**ssbA – Single-stranded DNA-binding protein A in Bacillus subtilis**

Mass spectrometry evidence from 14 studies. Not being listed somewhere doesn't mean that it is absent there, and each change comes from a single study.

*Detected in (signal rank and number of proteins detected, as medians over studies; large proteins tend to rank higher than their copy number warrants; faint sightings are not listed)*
• spores and germinating cells  no. 270 of 1500 (1 study)
• cultured cells  no. 400 of 1700 (8 studies, middle half 290 to 490)
• pellicle biofilm  no. 520 of 2500 (1 study)
• spores  no. 500 of 1500 (2 studies, 420 to 580)

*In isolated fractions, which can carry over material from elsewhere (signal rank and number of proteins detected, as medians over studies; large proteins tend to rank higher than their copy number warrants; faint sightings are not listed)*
• cultured cells, cytosol  no. 210 of 1100 (1 study)
• cultured cells, soluble fraction  no. 280 of 1700 (1 study)
• cultured cells, culture medium  no. 280 of 1300 (1 study)

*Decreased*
• Bacillus subtilis PY79 cells with clean deletion of rsbRA-rsbS and all other stressosome components; 3% ethanol (60 min) vs untreated, in stressosome deletion strain: 1.6x (n=3)